1110059E24Rik – RIKEN cDNA 1110059E24 gene, Mus musculus

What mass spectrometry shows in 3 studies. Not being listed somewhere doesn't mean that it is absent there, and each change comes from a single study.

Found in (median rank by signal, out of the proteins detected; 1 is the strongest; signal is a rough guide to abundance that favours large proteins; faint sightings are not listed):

- pluripotent stem cells  #4100 of 7000 (1 study)
- blood progenitor cells  #4600 of 8300 (1 study)

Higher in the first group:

- primary CD4+ T cells from mice transduced with an empty vector | CD3/CD28 activation for 48 h vs non-stimulated, empty vector | 1.7× (n=4)